# Danio rerio pcid2 (PCI domain-containing protein 2) [Q5U3P0]

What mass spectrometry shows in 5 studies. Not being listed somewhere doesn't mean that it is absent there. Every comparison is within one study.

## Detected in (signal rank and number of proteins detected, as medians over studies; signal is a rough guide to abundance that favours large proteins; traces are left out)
• larval trunk	rank 3600 of 6800 (1 study)
• liver	rank 3400 of 5200 (1 study)
• embryo	rank 3700 of 5700 (2 studies, 2300 to 5000)

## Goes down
• day 28 (late stationary phase) vs day 4 (early exponential phase), in zebrafish PAC2 embryonic cell line cultured cells: 1.7-fold (n=3)
• day 18 (early stationary phase) vs day 7 (mid-exponential phase), in zebrafish PAC2 embryonic cell line cultured cells: 1.9-fold (n=3)